MRPS34, Mitochondrial ribosomal protein S34, Macaca fascicularis [A0A2K5WRW4]

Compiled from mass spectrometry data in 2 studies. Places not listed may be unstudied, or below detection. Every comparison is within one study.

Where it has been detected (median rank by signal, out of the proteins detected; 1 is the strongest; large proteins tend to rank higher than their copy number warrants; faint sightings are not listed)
  liver: no. 2000 of 4300 (1 study)
  spinal cord: no. 3400 of 5200 (1 study)
  cerebral cortex: no. 3600 of 5300 (1 study)